## Prkaca – cAMP-dependent protein kinase catalytic subunit alpha, Mus musculus (entries 1 to 189 of 379)

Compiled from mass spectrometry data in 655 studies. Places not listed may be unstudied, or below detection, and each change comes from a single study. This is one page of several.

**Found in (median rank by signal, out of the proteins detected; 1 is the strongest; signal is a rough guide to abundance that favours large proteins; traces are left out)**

cultured hippocampal neurons; rank 110 of 4400 (1 study)
sperm; rank 150 of 4200 (3 studies, 120 to 350)
peritoneal mast cells; rank 210 of 4700 (1 study)
mini-oocytes; rank 250 of 6000 (1 study)
brainstem; rank 360 of 5000 (2 studies, 54 to 670)
rectus femoris muscle; rank 270 of 2700 (1 study)
muscle; rank 310 of 3500 (3 studies, 280 to 620)
adipose tissue; rank 470 of 6500 (1 study)
mixed forebrain culture; rank 360 of 3300 (1 study)
testis; rank 450 of 5200 (9 studies, middle half 430 to 580)
primary neurons; rank 500 of 5000 (2 studies, 280 to 720)
thalamus; rank 510 of 5200 (2 studies, 370 to 660)
round spermatids; rank 560 of 6100 (2 studies, 530 to 590)
hippocampal neurons; rank 670 of 8000 (1 study)
diaphragm; rank 610 of 6100 (1 study)
triceps brachii muscle; rank 350 of 2000 (1 study)
cortex; rank 450 of 3400 (4 studies, 250 to 3100)
lens fiber cells; rank 380 of 2300 (1 study)
brown adipose tissue; rank 440 of 3000 (10 studies, middle half 370 to 620)
gonadal adipose tissue; rank 650 of 6400 (1 study)
gastrocnemius muscle; rank 350 of 1800 (5 studies, 300 to 500)
quadriceps muscle; rank 470 of 3100 (3 studies, 460 to 1200)
colon (Mus musculus with Citrobacter rodentium); rank 620 of 4700 (1 study)
soleus muscle; rank 440 of 2200 (4 studies, 320 to 830)
preosteoclasts; rank 710 of 5600 (1 study)
skeletal muscle; rank 570 of 3200 (15 studies, middle half 420 to 900)
frontal cortex; rank 660 of 4200 (3 studies, 520 to 3300)
subcutaneous adipose tissue; rank 810 of 6200 (2 studies, 460 to 1200)
GT1-7 cells; rank 640 of 3700 (1 study)
tibialis anterior muscle; rank 470 of 1900 (4 studies, 300 to 540)
striatum; rank 730 of 4700 (9 studies, middle half 390 to 1500)
submandibular gland; rank 660 of 3900 (1 study)
hippocampal CA pyramidal cell layer; rank 670 of 3800 (1 study)
heart left ventricle; rank 640 of 3200 (6 studies, 580 to 770)
spinal cord; rank 680 of 3400 (4 studies, 310 to 740)
subcutaneous white adipose tissue; rank 900 of 5900 (2 studies, 630 to 1200)
dentate gyrus granule cell layer; rank 720 of 3700 (1 study)
retina; rank 650 of 3100 (15 studies, middle half 530 to 970)
LM3 cells; rank 900 of 5800 (1 study)
spinal cord macrophages; rank 1100 of 8400 (1 study)
visceral adipose tissue; rank 970 of 6300 (2 studies, 840 to 1100)
hippocampus; rank 780 of 4000 (45 studies, middle half 580 to 1400)
spinal cord neural stem cells; rank 900 of 5400 (1 study)
heart; rank 760 of 3600 (31 studies, middle half 600 to 880)
hippocampal slice culture; rank 530 of 1800 (1 study)
spermatocytes; rank 1100 of 7000 (1 study)
brain; rank 870 of 4400 (40 studies, middle half 510 to 1500)
heart infarct border zone; rank 720 of 2900 (1 study)
cardiac endothelial cells; rank 630 of 2100 (1 study)
small cell lung cancer cells; rank 1100 of 5700 (1 study)
ventral tegmental area; rank 800 of 3200 (1 study)
neuroblastoma tumor; rank 1300 of 8200 (2 studies, 770 to 1900)
right atrium; rank 1100 of 5500 (2 studies, 840 to 1300)
cortical cultures; rank 960 of 4200 (1 study)
RAW264.7 cells; rank 1100 of 5100 (2 studies, 830 to 1300)
pancreas; rank 1200 of 7000 (3 studies, 770 to 1300)
left atrium; rank 1100 of 5300 (2 studies, 810 to 1400)
corpus callosum; rank 1100 of 5100 (2 studies, 740 to 1400)
large intestine; rank 1300 of 7300 (1 study)
calvarial osteoblasts; rank 1100 of 4800 (1 study)
sublingual gland; rank 970 of 3900 (1 study)
bone marrow; rank 1400 of 7600 (2 studies, 710 to 2000)
cortical cultures (Mus musculus with Human alphaherpesvirus 1); rank 1000 of 4100 (1 study)
back skin; rank 960 of 3600 (1 study)
hematopoietic progenitor cells; rank 1300 of 6600 (1 study)
MutuDC cells; rank 1300 of 6400 (1 study)
lung adenocarcinoma cells; rank 1200 of 5500 (1 study)
epididymal white adipose tissue; rank 1100 of 4600 (4 studies, 470 to 1500)
Y1 cells; rank 960 of 3400 (1 study)
right ventricle; rank 1100 of 4800 (4 studies, 770 to 1700)
posterior presomitic mesoderm; rank 1400 of 7400 (1 study)
cerebellum; rank 1000 of 3600 (9 studies, middle half 850 to 1700)
bone marrow-derived dendritic cells (Mus musculus with Murine coronavirus); rank 860 of 2600 (1 study)
nucleus accumbens; rank 740 of 1900 (3 studies, 480 to 1100)
hypothalamus; rank 1100 of 3900 (7 studies, 920 to 3300)
C2C12 myotubes; rank 1000 of 3700 (4 studies, 670 to 2100)
cerebral cortex; rank 1100 of 4400 (14 studies, middle half 720 to 1400)
MIN6 cells; rank 1600 of 8300 (1 study)
bone marrow neutrophils; rank 1000 of 3400 (1 study)
Th2 cells; rank 1500 of 7200 (2 studies, 1200 to 1700)
Paneth cells (Mus musculus with Salmonella enterica); rank 1200 of 4600 (1 study)
peritoneal exudate cells; rank 1200 of 4700 (1 study)
left ventricle; rank 1200 of 4700 (6 studies, 940 to 1700)
embryonic fibroblasts; rank 1300 of 5300 (24 studies, middle half 1100 to 2000)
granulosa cells; rank 1000 of 3200 (1 study)
caudate putamen; rank 690 of 1500 (1 study)
Paneth cells; rank 1200 of 4600 (1 study)
forepaw; rank 1100 of 3500 (1 study)
bone marrow-derived dendritic cells; rank 980 of 2900 (2 studies, 840 to 1100)
anterior presomitic mesoderm; rank 1600 of 7500 (1 study)
aortic root; rank 910 of 2400 (1 study)
cortical neurons; rank 1400 of 5500 (4 studies, 1200 to 2500)
gastric epithelial cells; rank 1200 of 4400 (1 study)
Purkinje cells; rank 950 of 2600 (1 study)
reticulocytes; rank 840 of 2000 (1 study)
fibroblasts; rank 1500 of 6400 (2 studies, 1400 to 1600)
MPC3 cells; rank 960 of 2500 (1 study)
muscle satellite cells; rank 990 of 2700 (1 study)
medial forebrain bundle; rank 730 of 1500 (1 study)
somites; rank 1700 of 7500 (1 study)
spinal cord stem cell cultures; rank 1400 of 4900 (1 study)
E0771 cells; rank 1500 of 6000 (1 study)
microglia; rank 1500 of 6000 (8 studies, middle half 1400 to 3200)
neural progenitor cells; rank 1300 of 4600 (2 studies, 800 to 1900)
lung; rank 1400 of 5000 (21 studies, middle half 900 to 1900)
extensor digitorum longus muscle; rank 800 of 1600 (1 study)
cortical neurons (Mus musculus with West Nile virus); rank 1400 of 4800 (1 study)
aorta; rank 1300 of 4200 (2 studies, 1200 to 1400)
mIMCD-3 cells; rank 1400 of 5100 (2 studies, 1100 to 1700)
Hoxb8 progenitor cells; rank 1400 of 4800 (1 study)
peripheral nerve; rank 1100 of 2900 (1 study)
NSC-34 cells; rank 1600 of 6300 (1 study)
spermatogonia; rank 1700 of 7300 (1 study)
KPK cells; rank 1300 of 3700 (1 study)
macrophages; rank 1600 of 5500 (2 studies, 1200 to 2000)
C2C12 cells; rank 1700 of 6100 (2 studies, 630 to 2700)
leukemia stem cells; rank 1700 of 6100 (2 studies, 1400 to 2000)
pericytes; rank 1500 of 5000 (1 study)
intestinal epithelial cells; rank 1900 of 7300 (1 study)
alveolar type 2 cells; rank 1300 of 3700 (1 study)
late 2-cell embryo; rank 1600 of 5200 (2 studies, 1500 to 1700)
osteoclasts; rank 1300 of 3400 (1 study)
head; rank 1700 of 5800 (1 study)
lymph node fibroblastic reticular cells; rank 1200 of 2800 (1 study)
activated splenocytes; rank 1600 of 5000 (1 study)
dorsal root ganglion macrophages; rank 990 of 1900 (1 study)
flexor digitorum brevis muscle; rank 940 of 1700 (1 study)
T cells; rank 1600 of 5100 (4 studies, 930 to 3200)
retinal progenitor cells; rank 1600 of 4700 (1 study)
suprachiasmatic nucleus; rank 900 of 1500 (1 study)
saliva; rank 1200 of 2700 (1 study)
cortical GFP-negative cells; rank 1600 of 4700 (1 study)
pancreatic islets; rank 1800 of 5500 (4 studies, 440 to 2700)
forebrain; rank 1600 of 4700 (2 studies, 750 to 2500)
KP-1 cells; rank 1500 of 3600 (1 study)
NIH-3T3 cells; rank 1600 of 4600 (8 studies, middle half 1400 to 1800)
T-cell blasts; rank 1600 of 4100 (1 study)
muscle-tendon junction; rank 1400 of 3400 (1 study)
prefrontal cortex; rank 1800 of 5600 (4 studies, 1500 to 2200)
Hoxb8-derived neutrophils; rank 1500 of 3900 (1 study)
NCU10K cells; rank 1500 of 3600 (1 study)
bEnd.3 cells; rank 1800 of 5300 (2 studies, 860 to 2800)
Neuro-2a cells; rank 1500 of 3500 (3 studies, 930 to 2400)
bone marrow-derived macrophages; rank 2000 of 6300 (6 studies, 1100 to 2700)
primary myoblasts; rank 1600 of 4100 (1 study)
gonadal white adipocytes; rank 2200 of 7600 (1 study)
neural retina; rank 2000 of 6200 (2 studies, 1700 to 2300)
liver endothelial cells; rank 1600 of 4100 (1 study)
pulmonary artery smooth muscle cells; rank 1200 of 2200 (1 study)
3T3-L1 adipocytes; rank 1400 of 3000 (1 study)
oocytes; rank 1600 of 3900 (3 studies, 1600 to 2600)
thymus; rank 2300 of 7800 (3 studies, 820 to 2800)
lacrimal gland; rank 980 of 1500 (1 study)
skin; rank 1900 of 5500 (2 studies, 1100 to 2700)
MII oocytes; rank 1900 of 5200 (2 studies, 1800 to 1900)
lung neutrophils; rank 1600 of 4000 (2 studies, 920 to 2300)
jejunum; rank 1900 of 5400 (3 studies, 760 to 3000)
8-cell embryo; rank 1600 of 3900 (2 studies)
late 1-cell embryo; rank 1900 of 5200 (2 studies)
neural stem cells; rank 1700 of 4000 (3 studies, 1300 to 2300)
ventral mesencephalon; rank 1000 of 1500 (1 study)
kidney medullary cells; rank 1700 of 4200 (1 study)
mast cells; rank 2100 of 6600 (1 study)
cardiomyocytes; rank 1100 of 1800 (3 studies, 790 to 1200)
iKras PDAC cells; rank 1900 of 5100 (1 study)
Pfa1 cells; rank 1700 of 4100 (1 study)
immortalized macrophages; rank 1600 of 3400 (2 studies, 630 to 2500)
BV-2 cells; rank 2100 of 6000 (5 studies, 1100 to 3200)
TtT/GF cells; rank 1200 of 2000 (1 study)
Ba/F3 cells; rank 1900 of 4900 (3 studies, 1000 to 2200)
astrocytes; rank 2300 of 6800 (2 studies, 910 to 3600)
medial prefrontal cortex; rank 1400 of 2400 (1 study)
blood basophils; rank 1700 of 3700 (1 study)
embryo; rank 2000 of 5400 (2 studies, 1700 to 2300)
Hoxb8-FL cells; rank 1400 of 2600 (1 study)
cortical astrocytes; rank 2300 of 6500 (1 study)
spleen; rank 2200 of 6300 (12 studies, middle half 1000 to 3800)
blood plasma; rank 1400 of 2400 (1 study)
kidney; rank 2100 of 5700 (19 studies, middle half 1700 to 2600)
intestine; rank 2300 of 6200 (2 studies, 740 to 3800)
liver; rank 2100 of 5300 (55 studies, middle half 1600 to 3100)
muscle stem cells; rank 2200 of 5900 (2 studies, 1200 to 3200)
cultured microglia; rank 2400 of 7000 (1 study)
podocytes; rank 1800 of 3500 (1 study)
sciatic nerve; rank 1700 of 3300 (3 studies, 1000 to 2100)
RAW264.7 cells (Mus musculus with Streptococcus suis); rank 1600 of 2800 (1 study)
activated CD4+ T cells; rank 2000 of 4400 (1 study)
dentate gyrus; rank 2100 of 4700 (1 study)
glomerular endothelial cells; rank 1900 of 4000 (1 study)